== Gallus gallus VTG2, Vitellogenin-2 ==

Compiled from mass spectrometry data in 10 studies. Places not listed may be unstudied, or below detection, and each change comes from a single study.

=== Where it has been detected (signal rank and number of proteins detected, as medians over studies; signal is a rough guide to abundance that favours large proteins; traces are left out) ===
- egg yolk: rank 1 of 58 (1 study)
- blood serum: rank 2 of 29 (1 study)
- egg vitelline membrane: rank 11 of 120 (1 study)
- upper beak epithelium: rank 260 of 1500 (1 study)
- brain: rank 620 of 6300 (1 study)
- skeletal muscle: rank 300 of 1000 (1 study)
- egg tooth: rank 470 of 1400 (1 study)

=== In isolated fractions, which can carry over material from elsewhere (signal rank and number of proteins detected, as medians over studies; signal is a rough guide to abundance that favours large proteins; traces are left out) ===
- egg yolk, extracellular vesicles: rank 3 of 290 (2 studies, 2 to 4)

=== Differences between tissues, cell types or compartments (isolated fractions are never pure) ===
- migrasomes (collagen) vs cell body — Gallus gallus embryo cells — 3.6-fold higher (n=3)

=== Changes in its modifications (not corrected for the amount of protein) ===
- S1194 phosphorylation (F1NFL6): diapause (cold storage at 16 °C for about a week) vs fresh — chicken embryos (blastoderm) — 1.5-fold higher (n=3)
- S1194 phosphorylation (F1NFL6): 4 h incubation at 37.8 °C vs diapause — chicken embryos (blastoderm) — 1.4-fold lower (n=3)
- S1208+S1210+S1211 phosphorylation (F1NFL6): 4 h incubation at 37.8 °C vs diapause — chicken embryos (blastoderm) — 1.4-fold lower (n=3)
- S1832 phosphorylation (F1NFL6): cold storage at 16 °C for 1 day vs fresh — chicken embryos (blastoderm) — 1.4-fold higher (n=3)
- S1832+T1843 phosphorylation (F1NFL6): cold storage at 16 °C for 1 day vs fresh — chicken embryos (blastoderm) — 1.5-fold higher (n=3)